## Chlamydomonas reinhardtii CHLRE_07g354551v5, Abnormal spindle-like microcephaly-associated protein ASH domain-containing protein

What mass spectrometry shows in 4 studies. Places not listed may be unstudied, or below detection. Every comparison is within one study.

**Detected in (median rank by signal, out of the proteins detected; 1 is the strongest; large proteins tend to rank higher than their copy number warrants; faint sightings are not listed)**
- cultured cells: #4000 of 8300 (2 studies, 2500 to 5500)

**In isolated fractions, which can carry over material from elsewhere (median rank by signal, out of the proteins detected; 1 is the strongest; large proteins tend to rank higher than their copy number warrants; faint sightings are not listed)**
- cultured cells, cilia: #39 of 820 (1 study)
- cilia: #180 of 1100 (1 study)